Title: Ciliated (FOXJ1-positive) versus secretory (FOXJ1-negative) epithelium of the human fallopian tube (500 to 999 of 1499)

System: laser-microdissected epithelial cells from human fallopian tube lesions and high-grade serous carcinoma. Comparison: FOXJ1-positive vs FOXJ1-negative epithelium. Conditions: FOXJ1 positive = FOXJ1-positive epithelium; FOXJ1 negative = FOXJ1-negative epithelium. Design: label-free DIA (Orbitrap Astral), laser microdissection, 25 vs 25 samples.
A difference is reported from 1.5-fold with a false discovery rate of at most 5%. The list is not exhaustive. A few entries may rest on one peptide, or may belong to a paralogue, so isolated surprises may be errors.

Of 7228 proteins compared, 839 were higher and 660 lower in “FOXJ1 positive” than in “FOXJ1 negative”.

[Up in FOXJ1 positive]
gene name,name,fold change
TTC21B,Tetratricopeptide repeat protein 21B,2.3-fold
ENO2,Gamma-enolase,2.3-fold
CFAP157,Cilia- and flagella-associated protein 157,2.3-fold
PACRG,Parkin coregulated gene protein,2.3-fold
KIF6,Kinesin-like protein KIF6,2.3-fold
BAIAP3,BAI1-associated protein 3,2.3-fold
CEP95,Centrosomal protein of 95 kDa,2.3-fold
CEP76,Centrosomal protein of 76 kDa,2.3-fold
ACSS1,"Acetyl-coenzyme A synthetase 2-like, mitochondrial",2.3-fold
LRRC74B,Leucine-rich repeat-containing protein 74B,2.3-fold
DNAH7,Dynein axonemal heavy chain 7,2.3-fold
BBS7,BBSome complex member BBS7,2.3-fold
CCP110,Centriolar coiled-coil protein of 110 kDa,2.3-fold
PDE4DIP,Myomegalin,2.3-fold
CACNB3,Voltage-dependent L-type calcium channel subunit beta-3,2.3-fold
IFT43,Intraflagellar transport protein 43 homolog,2.3-fold
DNAH10,Dynein axonemal heavy chain 10,2.3-fold
SMAP2,Stromal membrane-associated protein 2,2.3-fold
DZANK1,Double zinc ribbon and ankyrin repeat-containing protein 1,2.3-fold
MCU,"Calcium uniporter protein, mitochondrial",2.3-fold
DNAAF6,Dynein axonemal assembly factor 6,2.3-fold
DYNC2I1,Cytoplasmic dynein 2 intermediate chain 1,2.3-fold
GLB1L2,Beta-galactosidase-1-like protein 2,2.3-fold
RRAD,GTP-binding protein RAD,2.3-fold
DYDC2,DPY30 domain-containing protein 2,2.3-fold
ENDOG,"Endonuclease G, mitochondrial",2.3-fold
CFAP91,Cilia- and flagella-associated protein 91,2.2-fold
CEP83,Centrosomal protein of 83 kDa,2.2-fold
IFT80,Intraflagellar transport protein 80 homolog,2.2-fold
LXN,Latexin,2.2-fold
CFAP45,Cilia- and flagella-associated protein 45,2.2-fold
CFAP95,Cilia- and flagella-associated protein 95,2.2-fold
KCNRG,Potassium channel regulatory protein,2.2-fold
LRRC34,Leucine-rich repeat-containing protein 34,2.2-fold
TTC33,Tetratricopeptide repeat protein 33,2.2-fold
OGFOD2,2-oxoglutarate and iron-dependent oxygenase domain-containing protein 2,2.2-fold
IQCE,IQ domain-containing protein E,2.2-fold
KATNB1,Katanin p80 WD40 repeat-containing subunit B1,2.2-fold
CYP4X1,Cytochrome P450 4X1,2.2-fold
NUDC,Nuclear migration protein nudC,2.2-fold
MYCBP,c-Myc-binding protein,2.2-fold
C2CD2L,Phospholipid transfer protein C2CD2L,2.2-fold
CLK4,Dual specificity protein kinase CLK4,2.2-fold
SAXO4,Stabilizer of axonemal microtubules 4,2.2-fold
RIBC1,RIB43A-like with coiled-coils protein 1,2.2-fold
CEP290,Centrosomal protein of 290 kDa,2.2-fold
CKB,Creatine kinase B-type,2.2-fold
MAPK15,Mitogen-activated protein kinase 15,2.2-fold
IRAK1BP1,Interleukin-1 receptor-associated kinase 1-binding protein 1,2.2-fold
NT5DC3,5'-nucleotidase domain-containing protein 3,2.2-fold
FBXO36,F-box only protein 36,2.2-fold
WIPF3,WAS/WASL-interacting protein family member 3,2.2-fold
HMGB2,High mobility group protein B2,2.2-fold
KCTD1,BTB/POZ domain-containing protein KCTD1,2.2-fold
PROSER3,Proline and serine-rich protein 3,2.2-fold
AKNA,Microtubule organization protein AKNA,2.2-fold
TCTN3,Tectonic-3,2.2-fold
EFCAB7,EF-hand calcium-binding domain-containing protein 7,2.2-fold
PPID,Peptidyl-prolyl cis-trans isomerase D,2.2-fold
CFAP20,Cilia- and flagella-associated protein 20,2.2-fold
PUSL1,tRNA pseudouridine synthase-like 1,2.2-fold
CIMIP2B,Ciliary microtubule inner protein 2B,2.2-fold
CEP131,Centrosomal protein of 131 kDa,2.1-fold
PALMD,Palmdelphin,2.1-fold
ACAD11,Acyl-CoA dehydrogenase family member 11,2.1-fold
WRAP73,WD repeat-containing protein WRAP73,2.1-fold
VRK1,Serine/threonine-protein kinase VRK1,2.1-fold
MIPEP,Mitochondrial intermediate peptidase,2.1-fold
CFAP276,Cilia- and flagella-associated protein 276,2.1-fold
MAOB,Amine oxidase [flavin-containing] B,2.1-fold
LZTFL1,Leucine zipper transcription factor-like protein 1,2.1-fold
LIG4,DNA ligase 4,2.1-fold
IQCK,IQ domain-containing protein K,2.1-fold
GFM2,"Ribosome-releasing factor 2, mitochondrial",2.1-fold
FDXR,"NADPH:adrenodoxin oxidoreductase, mitochondrial",2.1-fold
CDC14A,Dual specificity protein phosphatase CDC14A,2.1-fold
SRI,Sorcin,2.1-fold
DNAAF5,Dynein axonemal assembly factor 5,2.1-fold
TTC8,Tetratricopeptide repeat protein 8,2.1-fold
FUZ,Protein fuzzy homolog,2.1-fold
WDR93,WD repeat-containing protein 93,2.1-fold
FBXW9,F-box/WD repeat-containing protein 9,2.1-fold
PPIL6,Probable inactive peptidyl-prolyl cis-trans isomerase-like 6,2.1-fold
DNAH6,Dynein axonemal heavy chain 6,2.1-fold
NPEPL1,Probable aminopeptidase NPEPL1,2.1-fold
CFAP43,Cilia- and flagella-associated protein 43,2.1-fold
SPEF2,Sperm flagellar protein 2,2.1-fold
LIAT1,Protein LIAT1,2.1-fold
PFKFB2,"6-phosphofructo-2-kinase/fructose-2,6-bisphosphatase 2",2.1-fold
FAM107B,Protein FAM107B,2.1-fold
ZC2HC1A,Zinc finger C2HC domain-containing protein 1A,2.1-fold
CEP120,Centrosomal protein of 120 kDa,2.1-fold
BAG2,BAG family molecular chaperone regulator 2,2.1-fold
BBS9,Protein PTHB1,2.1-fold
SCPEP1,Retinoid-inducible serine carboxypeptidase,2.1-fold
PIERCE2,Piercer of microtubule wall 2 protein,2.1-fold
ABHD6,Monoacylglycerol lipase ABHD6,2.1-fold
HAGH,"Hydroxyacylglutathione hydrolase, mitochondrial",2.1-fold
DNAH12,Dynein axonemal heavy chain 12,2.1-fold
MLF2,Myeloid leukemia factor 2,2.1-fold
SYNE1,Nesprin-1,2.1-fold
PLEKHS1,Pleckstrin homology domain-containing family S member 1,2.1-fold
GPX2,Glutathione peroxidase 2,2.1-fold
ZMYND12,Zinc finger MYND domain-containing protein 12,2.1-fold
HKDC1,Hexokinase HKDC1,2.1-fold
C11orf16,Uncharacterized protein C11orf16,2.1-fold
PWWP3A,PWWP domain-containing DNA repair factor 3A,2.1-fold
PTPMT1,Phosphatidylglycerophosphatase and protein-tyrosine phosphatase 1,2-fold
RIN1,Ras and Rab interactor 1,2-fold
STING1,Stimulator of interferon genes protein,2-fold
GLYATL1,Glycine N-acyltransferase-like protein 1,2-fold
CCDC181,Coiled-coil domain-containing protein 181,2-fold
PMM1,Phosphomannomutase 1,2-fold
WDR90,WD repeat-containing protein 90,2-fold
CAST,Calpastatin,2-fold
SLC6A9,Sodium- and chloride-dependent glycine transporter 1,2-fold
TUBB4B,Tubulin beta-4B chain,2-fold
NFU1,"NFU1 iron-sulfur cluster scaffold homolog, mitochondrial",2-fold
UCK1,Uridine-cytidine kinase 1,2-fold
TUSC3,Dolichyl-diphosphooligosaccharide--protein glycosyltransferase subunit TUSC3,2-fold
TMEM237,Transmembrane protein 237,2-fold
CBX8,Chromobox protein homolog 8,2-fold
UFC1,Ubiquitin-fold modifier-conjugating enzyme 1,2-fold
C2CD3,C2 domain-containing protein 3,2-fold
DRC3,Dynein regulatory complex subunit 3,2-fold
CCDC15,Coiled-coil domain-containing protein 15,2-fold
CFAP65,Cilia- and flagella-associated protein 65,2-fold
NSUN3,"tRNA (cytosine(34)-C(5))-methyltransferase, mitochondrial",2-fold
DNAH2,Dynein axonemal heavy chain 2,2-fold
L1CAM,Neural cell adhesion molecule L1,2-fold
CRADD,Death domain-containing protein CRADD,2-fold
SPPL2B,Signal peptide peptidase-like 2B,2-fold
TEKT1,Tektin-1,2-fold
EZR,Ezrin,2-fold
CDC42BPG,Serine/threonine-protein kinase MRCK gamma,2-fold
HNRNPF,Heterogeneous nuclear ribonucleoprotein F,2-fold
STK11IP,Serine/threonine-protein kinase 11-interacting protein,2-fold
PIH1D2,PIH1 domain-containing protein 2,2-fold
FAM221A,Protein FAM221A,2-fold
LRRC73,Leucine-rich repeat-containing protein 73,2-fold
MGAT5,"Alpha-1,6-mannosylglycoprotein 6-beta-N-acetylglucosaminyltransferase A",2-fold
VWA3B,von Willebrand factor A domain-containing protein 3B,2-fold
TCF7,Transcription factor 7,2-fold
ZDHHC13,Palmitoyltransferase ZDHHC13,2-fold
ULK4,Serine/threonine-protein kinase ULK4,2-fold
DYNLL1,"Dynein light chain 1, cytoplasmic",2-fold
RIBC2,RIB43A-like with coiled-coils protein 2,2-fold
RUVBL2,RuvB-like 2,2-fold
DNAJB4,DnaJ homolog subfamily B member 4,2-fold
DLG2,Disks large homolog 2,2-fold
KALRN,Kalirin,2-fold
CRACDL,CRACD-like protein,2-fold
RUVBL1,RuvB-like 1,2-fold
DCDC2,Doublecortin domain-containing protein 2,2-fold
TMEM70,"Transmembrane protein 70, mitochondrial",2-fold
CHST6,Carbohydrate sulfotransferase 6,2-fold
FUCA1,Tissue alpha-L-fucosidase,2-fold
CORO2B,Coronin-2B,2-fold
SRR,Serine racemase,2-fold
CSPP1,Centrosome and spindle pole-associated protein 1,2-fold
HARS2,"Histidine--tRNA ligase, mitochondrial",2-fold
AKAP9,A-kinase anchor protein 9,2-fold
CEP104,Centrosomal protein of 104 kDa,2-fold
DUSP19,Dual specificity protein phosphatase 19,2-fold
KLHDC9,Kelch domain-containing protein 9,2-fold
MAP6,Microtubule-associated protein 6,2-fold
KIF3A,Kinesin-like protein KIF3A,2-fold
PRDX5,"Peroxiredoxin-5, mitochondrial",2-fold
EFNB3,Ephrin-B3,1.9-fold
SERPINB1,Leukocyte elastase inhibitor,1.9-fold
ABCD3,ATP-binding cassette sub-family D member 3,1.9-fold
CDY1,Testis-specific chromodomain protein Y 1,1.9-fold
SLC25A10,Mitochondrial dicarboxylate carrier,1.9-fold
BSCL2,Seipin,1.9-fold
DGKZ,Diacylglycerol kinase zeta,1.9-fold
PTBP3,Polypyrimidine tract-binding protein 3,1.9-fold
CHORDC1,Cysteine and histidine-rich domain-containing protein 1,1.9-fold
FABP6,Gastrotropin,1.9-fold
SELENBP1,Methanethiol oxidase,1.9-fold
MCAT,"Malonyl-CoA-acyl carrier protein transacylase, mitochondrial",1.9-fold
ARMC2,Armadillo repeat-containing protein 2,1.9-fold
SPR,Sepiapterin reductase,1.9-fold
SLC20A2,Sodium-dependent phosphate transporter 2,1.9-fold
JPT2,Jupiter microtubule associated homolog 2,1.9-fold
ADA2,Adenosine deaminase 2,1.9-fold
MGLL,Monoglyceride lipase,1.9-fold
SSNA1,Microtubule nucleation factor SSNA1,1.9-fold
CDHR4,Cadherin-related family member 4,1.9-fold
PCYT2,Ethanolamine-phosphate cytidylyltransferase,1.9-fold
ALKBH5,RNA demethylase ALKBH5,1.9-fold
TMEM53,Transmembrane protein 53,1.9-fold
DHPS,Deoxyhypusine synthase,1.9-fold
ARHGAP39,Rho GTPase-activating protein 39,1.9-fold
TEKT4,Tektin-4,1.9-fold
IDNK,Probable gluconokinase,1.9-fold
SCCPDH,Saccharopine dehydrogenase-like oxidoreductase,1.9-fold
SCLT1,Sodium channel and clathrin linker 1,1.9-fold
TPP1,Tripeptidyl-peptidase 1,1.9-fold
SERPINB6,Serpin B6,1.9-fold
IDH3A,"Isocitrate dehydrogenase [NAD] subunit alpha, mitochondrial",1.9-fold
KIF2A,Kinesin-like protein KIF2A,1.9-fold
TUBB3,Tubulin beta-3 chain,1.9-fold
TCTN1,Tectonic-1,1.9-fold
CCHCR1,Coiled-coil alpha-helical rod protein 1,1.9-fold
DDO,D-aspartate oxidase,1.9-fold
BPHL,Serine hydrolase BPHL,1.9-fold
CCSAP,"Centriole, cilia and spindle-associated protein",1.9-fold
CFAP251,Cilia- and flagella-associated protein 251,1.9-fold
ENPP4,Bis(5'-adenosyl)-triphosphatase ENPP4,1.9-fold
EFCAB10,EF-hand calcium-binding domain-containing protein 10,1.9-fold
DNAAF8,Dynein axonemal assembly factor 8,1.9-fold
CAND2,Cullin-associated NEDD8-dissociated protein 2,1.9-fold
ZSCAN18,Zinc finger and SCAN domain-containing protein 18,1.9-fold
PPP1R14C,Protein phosphatase 1 regulatory subunit 14C,1.9-fold
CETN3,Centrin-3,1.9-fold
NFATC2,"Nuclear factor of activated T-cells, cytoplasmic 2",1.9-fold
HK1,Hexokinase-1,1.9-fold
ARFGEF3,Brefeldin A-inhibited guanine nucleotide-exchange protein 3,1.9-fold
RRAGC,Ras-related GTP-binding protein C,1.9-fold
CTBS,Di-N-acetylchitobiase,1.9-fold
NOVA1,RNA-binding protein Nova-1,1.9-fold
TTC5,Tetratricopeptide repeat protein 5,1.8-fold
STMND1,Stathmin domain-containing protein 1,1.8-fold
ICA1L,Islet cell autoantigen 1-like protein,1.8-fold
ZNF688,Zinc finger protein 688,1.8-fold
ISCA1,"Iron-sulfur cluster assembly 1 homolog, mitochondrial",1.8-fold
CEP78,Centrosomal protein of 78 kDa,1.8-fold
PRADC1,Protease-associated domain-containing protein 1,1.8-fold
CEP89,Centrosomal protein of 89 kDa,1.8-fold
HYDIN,Hydrocephalus-inducing protein homolog,1.8-fold
TJP3,Tight junction protein ZO-3,1.8-fold
CLMN,Calmin,1.8-fold
TMEM68,DGAT1/2-independent enzyme synthesizing storage lipids,1.8-fold
LAGE3,EKC/KEOPS complex subunit LAGE3,1.8-fold
TP53BP1,TP53-binding protein 1,1.8-fold
APOO,MICOS complex subunit MIC26,1.8-fold
TTC39A,Tetratricopeptide repeat protein 39A,1.8-fold
CCDC61,Centrosomal protein CCDC61,1.8-fold
MYEF2,Myelin expression factor 2,1.8-fold
TDP1,Tyrosyl-DNA phosphodiesterase 1,1.8-fold
TBC1D8,TBC1 domain family member 8,1.8-fold
KCTD15,BTB/POZ domain-containing protein KCTD15,1.8-fold
VWA3A,von Willebrand factor A domain-containing protein 3A,1.8-fold
NT5DC1,5'-nucleotidase domain-containing protein 1,1.8-fold
ABCB6,ATP-binding cassette sub-family B member 6,1.8-fold
NAT14,Probable N-acetyltransferase 14,1.8-fold
DNAJB2,DnaJ homolog subfamily B member 2,1.8-fold
CYSTM1,Cysteine-rich and transmembrane domain-containing protein 1,1.8-fold
GALNT3,Polypeptide N-acetylgalactosaminyltransferase 3,1.8-fold
UGDH,UDP-glucose 6-dehydrogenase,1.8-fold

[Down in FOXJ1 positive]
gene,protein name,fold change
PPP1R7,Protein phosphatase 1 regulatory subunit 7,1.9-fold
LRRC40,Leucine-rich repeat-containing protein 40,1.9-fold
DCAF13,DDB1- and CUL4-associated factor 13,1.9-fold
AHCY,Adenosylhomocysteinase,1.9-fold
PFKM,"ATP-dependent 6-phosphofructokinase, muscle type",1.9-fold
CPNE1,Copine-1,1.9-fold
GPI,Glucose-6-phosphate isomerase,1.8-fold
RRP1,Ribosomal RNA processing protein 1 homolog A,1.8-fold
SLC39A10,Zinc transporter ZIP10,1.8-fold
TPM4,Tropomyosin alpha-4 chain,1.8-fold
SOX17,Transcription factor SOX-17,1.8-fold
ATM,Serine-protein kinase ATM,1.8-fold
AGO3,Protein argonaute-3,1.8-fold
ARHGAP26,Rho GTPase-activating protein 26,1.8-fold
OXCT1,"Succinyl-CoA:3-ketoacid coenzyme A transferase 1, mitochondrial",1.8-fold
ARHGAP8,Rho GTPase-activating protein 8,1.8-fold
WDR12,Ribosome biogenesis protein WDR12,1.8-fold
APOBEC3F,DNA dC->dU-editing enzyme APOBEC-3F,1.8-fold
HEBP1,Heme-binding protein 1,1.8-fold
MAK16,Protein MAK16 homolog,1.8-fold
CRYAB,Alpha-crystallin B chain,1.8-fold
NME1,Nucleoside diphosphate kinase A,1.8-fold
CALD1,Caldesmon,1.8-fold
GPX8,Probable glutathione peroxidase 8,1.8-fold
DDX31,ATP-dependent DNA helicase DDX31,1.8-fold
BYSL,Bystin,1.8-fold
CCDC6,Coiled-coil domain-containing protein 6,1.8-fold
COL6A2,Collagen alpha-2(VI) chain,1.8-fold
PTPRM,Receptor-type tyrosine-protein phosphatase mu,1.8-fold
SYNGR2,Synaptogyrin-2,1.8-fold
FCGBP,IgGFc-binding protein,1.8-fold
TRIM65,E3 ubiquitin-protein ligase TRIM65,1.8-fold
MTHFD1,"C-1-tetrahydrofolate synthase, cytoplasmic",1.8-fold
MCM2,DNA replication licensing factor MCM2,1.8-fold
ABCC4,ATP-binding cassette sub-family C member 4,1.8-fold
RHOG,Rho-related GTP-binding protein RhoG,1.8-fold
SRPRA,Signal recognition particle receptor subunit alpha,1.8-fold
RFTN1,Raftlin,1.8-fold
YY1,Transcriptional repressor protein YY1,1.8-fold
ASPH,Aspartyl/asparaginyl beta-hydroxylase,1.8-fold
WAS,Actin nucleation-promoting factor WAS,1.8-fold
EBNA1BP2,Probable rRNA-processing protein EBP2,1.8-fold
CDK4,Cyclin-dependent kinase 4,1.8-fold
RPL7L1,Ribosomal protein uL30-like,1.8-fold
LUM,Lumican,1.8-fold
UTP11,Probable U3 small nucleolar RNA-associated protein 11,1.8-fold
DDX51,ATP-dependent RNA helicase DDX51,1.8-fold
RPS19BP1,Active regulator of SIRT1,1.8-fold
SH3KBP1,SH3 domain-containing kinase-binding protein 1,1.8-fold
CTDSPL2,CTD small phosphatase-like protein 2,1.8-fold
ARHGAP1,Rho GTPase-activating protein 1,1.8-fold
NOL7,U3 small nucleolar RNA-associated protein NOL7,1.8-fold
MECOM,Histone-lysine N-methyltransferase MECOM,1.8-fold
FOS,Protein c-Fos,1.8-fold
RBM28,RNA-binding protein 28,1.8-fold
ALG5,Dolichyl-phosphate beta-glucosyltransferase,1.8-fold
ALDH4A1,"Delta-1-pyrroline-5-carboxylate dehydrogenase, mitochondrial",1.8-fold
POSTN,Periostin,1.8-fold
CYP51A1,Lanosterol 14-alpha demethylase,1.8-fold
NUDT8,Mitochondrial coenzyme A diphosphatase NUDT8,1.8-fold
DCBLD2,"Discoidin, CUB and LCCL domain-containing protein 2",1.8-fold
CELF2,CUGBP Elav-like family member 2,1.8-fold
TTLL12,Tubulin--tyrosine ligase-like protein 12,1.8-fold
ASMTL,Probable bifunctional dTTP/UTP pyrophosphatase/methyltransferase protein,1.8-fold
TBX2,T-box transcription factor TBX2,1.8-fold
URB2,Unhealthy ribosome biogenesis protein 2 homolog,1.8-fold
TPI1,Triosephosphate isomerase,1.8-fold
APEX1,DNA repair nuclease/redox regulator APEX1,1.8-fold
GALK1,Galactokinase,1.8-fold
TMUB1,Transmembrane and ubiquitin-like domain-containing protein 1,1.8-fold
ANXA9,Annexin A9,1.8-fold
WIPF2,WAS/WASL-interacting protein family member 2,1.8-fold
DHCR7,7-dehydrocholesterol reductase,1.8-fold
TBC1D5,TBC1 domain family member 5,1.8-fold
ISYNA1,Inositol-3-phosphate synthase 1,1.8-fold
TCEAL4,Transcription elongation factor A protein-like 4,1.8-fold
CRYBG1,Beta/gamma crystallin domain-containing protein 1,1.8-fold
SPCS1,Signal peptidase complex subunit 1,1.8-fold
LGALS8,Galectin-8,1.8-fold
ENO1,Alpha-enolase,1.8-fold
SCARA3,Scavenger receptor class A member 3,1.8-fold
MPST,3-mercaptopyruvate sulfurtransferase,1.8-fold
TRIM47,E3 ubiquitin-protein ligase TRIM47,1.8-fold
GNPNAT1,Glucosamine 6-phosphate N-acetyltransferase,1.8-fold
FEN1,Flap endonuclease 1,1.8-fold
PADI2,Protein-arginine deiminase type-2,1.8-fold
STAT6,Signal transducer and activator of transcription 6,1.7-fold
GBP2,Guanylate-binding protein 2,1.7-fold
PSMD5,26S proteasome non-ATPase regulatory subunit 5,1.7-fold
CABLES1,CDK5 and ABL1 enzyme substrate 1,1.7-fold
UBQLN4,Ubiquilin-4,1.7-fold
BID,BH3-interacting domain death agonist,1.7-fold
MSL2,E3 ubiquitin-protein ligase MSL2,1.7-fold
TUBB6,Tubulin beta-6 chain,1.7-fold
SPOUT1,28S rRNA (uridine-N(3))-methyltransferase,1.7-fold
ABI3,ABI gene family member 3,1.7-fold
UHRF2,E3 ubiquitin-protein ligase UHRF2,1.7-fold
UTP4,U3 small nucleolar RNA-associated protein 4 homolog,1.7-fold
NSA2,Ribosome biogenesis protein NSA2 homolog,1.7-fold
DDX21,Nucleolar RNA helicase 2,1.7-fold
NGDN,Neuroguidin,1.7-fold
NME2,Nucleoside diphosphate kinase B,1.7-fold
CNN3,Calponin-3,1.7-fold
SAMD1,Sterile alpha motif domain-containing protein 1,1.7-fold
DDX10,Probable ATP-dependent RNA helicase DDX10,1.7-fold
BCL2,Apoptosis regulator Bcl-2,1.7-fold
UTP25,U3 small nucleolar RNA-associated protein 25 homolog,1.7-fold
PREP,Prolyl endopeptidase,1.7-fold
ADAM17,Disintegrin and metalloproteinase domain-containing protein 17,1.7-fold
PPAN,Suppressor of SWI4 1 homolog,1.7-fold
ZNF512B,Zinc finger protein 512B,1.7-fold
SCAMP3,Secretory carrier-associated membrane protein 3,1.7-fold
NMNAT3,Nicotinamide/nicotinic acid mononucleotide adenylyltransferase 3,1.7-fold
GLIPR2,Golgi-associated plant pathogenesis-related protein 1,1.7-fold
MBTD1,MBT domain-containing protein 1,1.7-fold
CELSR2,Cadherin EGF LAG seven-pass G-type receptor 2,1.7-fold
RASAL3,RAS protein activator like-3,1.7-fold
COPS7B,COP9 signalosome complex subunit 7b,1.7-fold
PDK1,"[Pyruvate dehydrogenase (acetyl-transferring)] kinase isozyme 1, mitochondrial",1.7-fold
PML,Protein PML,1.7-fold
ATP2B1,Plasma membrane calcium-transporting ATPase 1,1.7-fold
IFRD2,Interferon-related developmental regulator 2,1.7-fold
AP1G2,AP-1 complex subunit gamma-like 2,1.7-fold
OXSR1,Serine/threonine-protein kinase OSR1,1.7-fold
KNOP1,Lysine-rich nucleolar protein 1,1.7-fold
CLN6,Ceroid-lipofuscinosis neuronal protein 6,1.7-fold
ARHGAP45,Rho GTPase-activating protein 45,1.7-fold
ACOT7,Cytosolic acyl coenzyme A thioester hydrolase,1.7-fold
TSC22D1,TSC22 domain family protein 1,1.7-fold
ITGA6,Integrin alpha-6,1.7-fold
CTPS1,CTP synthase 1,1.7-fold
RAB8B,Ras-related protein Rab-8B,1.7-fold
THEM6,Protein THEM6,1.7-fold
SSH3,Protein phosphatase Slingshot homolog 3,1.7-fold
PARVA,Alpha-parvin,1.7-fold
POLR1G,DNA-directed RNA polymerase I subunit RPA34,1.7-fold
GDA,Guanine deaminase,1.7-fold
HS6ST1,Heparan-sulfate 6-O-sulfotransferase 1,1.7-fold
GPAT4,Glycerol-3-phosphate acyltransferase 4,1.7-fold
EML4,Echinoderm microtubule-associated protein-like 4,1.7-fold
FBXO21,F-box only protein 21,1.7-fold
BZW2,eIF5-mimic protein 1,1.7-fold
CNN2,Calponin-2,1.7-fold
MAPK13,Mitogen-activated protein kinase 13,1.7-fold
HK2,Hexokinase-2,1.7-fold
TTYH1,Protein tweety homolog 1,1.7-fold
MRTO4,mRNA turnover protein 4 homolog,1.7-fold
NAMPT,Nicotinamide phosphoribosyltransferase,1.7-fold
ALG9,"Alpha-1,2-mannosyltransferase ALG9",1.7-fold
CGGBP1,CGG triplet repeat-binding protein 1,1.7-fold
IFITM3,Interferon-induced transmembrane protein 3,1.7-fold
FTSJ3,pre-rRNA 2'-O-ribose RNA methyltransferase FTSJ3,1.7-fold
SUMF1,Formylglycine-generating enzyme,1.7-fold
SHPK,Sedoheptulokinase,1.7-fold
EEFSEC,Selenocysteine-specific elongation factor,1.7-fold
RELA,Transcription factor p65,1.7-fold
ST14,Suppressor of tumorigenicity 14 protein,1.7-fold
NOC3L,Nucleolar complex protein 3 homolog,1.7-fold
ABLIM1,Actin-binding LIM protein 1,1.7-fold
TXNDC5,Thioredoxin domain-containing protein 5,1.7-fold
COLGALT1,Procollagen galactosyltransferase 1,1.7-fold
HLA-DMA,"HLA class II histocompatibility antigen, DM alpha chain",1.7-fold
TPD52L2,Tumor protein D54,1.7-fold
COL4A6,Collagen alpha-6(IV) chain,1.7-fold
TMEM161A,Transmembrane protein 161A,1.7-fold
PFN1,Profilin-1,1.7-fold
NPM1,Nucleophosmin,1.7-fold
CDH12,Cadherin-12,1.7-fold
DDB2,DNA damage-binding protein 2,1.7-fold
PTMS,Parathymosin,1.7-fold
SURF4,Surfeit locus protein 4,1.7-fold
ADISSP,Adipose-secreted signaling protein,1.7-fold
DDX56,Probable ATP-dependent RNA helicase DDX56,1.7-fold
NFIX,Nuclear factor 1 X-type,1.7-fold
TAPBP,Tapasin,1.7-fold
RRBP1,Ribosome-binding protein 1,1.7-fold
NPR1,Atrial natriuretic peptide receptor 1,1.7-fold
COL14A1,Collagen alpha-1(XIV) chain,1.7-fold
RPL24,Large ribosomal subunit protein eL24,1.7-fold
LPXN,Leupaxin,1.7-fold
HSD17B11,Estradiol 17-beta-dehydrogenase 11,1.7-fold
ENDOD1,Endonuclease domain-containing 1 protein,1.6-fold
NFKB1,Nuclear factor NF-kappa-B p105 subunit,1.6-fold
ARAP3,"Arf-GAP with Rho-GAP domain, ANK repeat and PH domain-containing protein 3",1.6-fold
HEATR1,HEAT repeat-containing protein 1,1.6-fold
SLC44A2,Choline transporter-like protein 2,1.6-fold
RTN2,Reticulon-2,1.6-fold
SPCS3,Signal peptidase complex subunit 3,1.6-fold
TGFBI,Transforming growth factor-beta-induced protein ig-h3,1.6-fold
MPZL2,Myelin protein zero-like protein 2,1.6-fold
TPMT,Thiopurine S-methyltransferase,1.6-fold
BCKDHA,"2-oxoisovalerate dehydrogenase subunit alpha, mitochondrial",1.6-fold
LIMS1,LIM and senescent cell antigen-like-containing domain protein 1,1.6-fold
EHD1,EH domain-containing protein 1,1.6-fold
RSL24D1,Probable ribosome biogenesis protein RLP24,1.6-fold
COL12A1,Collagen alpha-1(XII) chain,1.6-fold
CRK,Adapter molecule crk,1.6-fold
CERT1,Ceramide transfer protein,1.6-fold
ACOX2,Peroxisomal acyl-coenzyme A oxidase 2,1.6-fold
PM20D2,Xaa-Arg dipeptidase,1.6-fold
NACC1,Nucleus accumbens-associated protein 1,1.6-fold
SNX12,Sorting nexin-12,1.6-fold
PON2,Serum paraoxonase/arylesterase 2,1.6-fold
TLE1,Transducin-like enhancer protein 1,1.6-fold
SARM1,NAD(+) hydrolase SARM1,1.6-fold
DUS3L,tRNA-dihydrouridine(47) synthase [NAD(P)(+)]-like,1.6-fold
C2orf88,Small membrane A-kinase anchor protein,1.6-fold
PAPLN,Papilin,1.6-fold
ZHX2,Zinc fingers and homeoboxes protein 2,1.6-fold
H6PD,GDH/6PGL endoplasmic bifunctional protein,1.6-fold
FKBP3,Peptidyl-prolyl cis-trans isomerase FKBP3,1.6-fold
SEC61A1,Protein transport protein Sec61 subunit alpha isoform 1,1.6-fold
FKBP4,Peptidyl-prolyl cis-trans isomerase FKBP4,1.6-fold
EMG1,Ribosomal RNA small subunit methyltransferase NEP1,1.6-fold
S100A16,Protein S100-A16,1.6-fold
C8orf33,UPF0488 protein C8orf33,1.6-fold
NHS,Actin remodeling regulator NHS,1.6-fold
C3,Complement C3,1.6-fold
DXO,Decapping and exoribonuclease protein,1.6-fold
FHIT,Bis(5'-adenosyl)-triphosphatase,1.6-fold
CARNMT1,Carnosine N-methyltransferase,1.6-fold
SPINT1,Kunitz-type protease inhibitor 1,1.6-fold
AAMDC,Mth938 domain-containing protein,1.6-fold
NAXE,NAD(P)H-hydrate epimerase,1.6-fold
FES,Tyrosine-protein kinase Fes/Fps,1.6-fold
MCM4,DNA replication licensing factor MCM4,1.6-fold
AVEN,Cell death regulator Aven,1.6-fold
WDR18,WD repeat-containing protein 18,1.6-fold
RAB21,Ras-related protein Rab-21,1.6-fold
MATN2,Matrilin-2,1.6-fold
LGALS1,Galectin-1,1.6-fold
NCL,Nucleolin,1.6-fold
LMF2,Lipase maturation factor 2,1.6-fold
NTN1,Netrin-1,1.6-fold
UTP14A,U3 small nucleolar RNA-associated protein 14 homolog A,1.6-fold
MPHOSPH10,U3 small nucleolar ribonucleoprotein protein MPP10,1.6-fold
SPTBN2,"Spectrin beta chain, non-erythrocytic 2",1.6-fold
AK4,"Adenylate kinase 4, mitochondrial",1.6-fold
TMEM43,Transmembrane protein 43,1.6-fold
WDR75,WD repeat-containing protein 75,1.6-fold
HSPB6,Heat shock protein beta-6,1.6-fold
TEX10,Testis-expressed protein 10,1.6-fold
DHX33,ATP-dependent RNA helicase DHX33,1.6-fold
ZZZ3,ZZ-type zinc finger-containing protein 3,1.6-fold
GATA6,Transcription factor GATA-6,1.6-fold
RRP9,U3 small nucleolar RNA-interacting protein 2,1.6-fold
BRIX1,Ribosome biogenesis protein BRX1 homolog,1.6-fold
PPFIBP1,Liprin-beta-1,1.6-fold
MEIS1,Homeobox protein Meis1,1.6-fold
ECHDC3,"Enoyl-CoA hydratase domain-containing protein 3, mitochondrial",1.6-fold